Title: Mus musculus Ptpru (Receptor-type tyrosine-protein phosphatase U)

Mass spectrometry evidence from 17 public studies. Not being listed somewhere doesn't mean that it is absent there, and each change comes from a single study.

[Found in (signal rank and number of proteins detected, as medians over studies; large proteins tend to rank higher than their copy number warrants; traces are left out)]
- lens fiber cells: no. 850 of 2300 (1 study)
- lens: no. 980 of 3100 (2 studies, 700 to 1300)
- cerebrospinal fluid: no. 1300 of 1900 (1 study)
- hippocampus: no. 3700 of 7200 (2 studies, 2700 to 4700)
- glomeruli: no. 4800 of 9700 (1 study)
- brain: no. 4400 of 6800 (2 studies, 2700 to 6000)
- thalamus: no. 5100 of 8800 (1 study)
- lung: no. 4400 of 6300 (1 study)
- striatum: no. 5200 of 8800 (1 study)
- MIN6 cells: no. 5100 of 8300 (1 study)
- kidney glomerulus: no. 5700 of 8800 (1 study)

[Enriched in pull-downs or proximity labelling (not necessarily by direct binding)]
- PSD95-TurboID in stratum oriens vs control TurboID [biotinylated proteins captured from hippocampal CA1 of mice]: 2.8x (n=4)

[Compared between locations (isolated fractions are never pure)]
- nucleus vs cytosol [mouse neural stem cells]: 1.9x higher (n=4)

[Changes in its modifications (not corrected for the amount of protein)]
- S853 phosphorylation (B1AUH1): etoposide (0.5 µM, 4 h) vs untreated [mouse embryonic stem cells grown in SILAC medium]: 2x higher (n=2)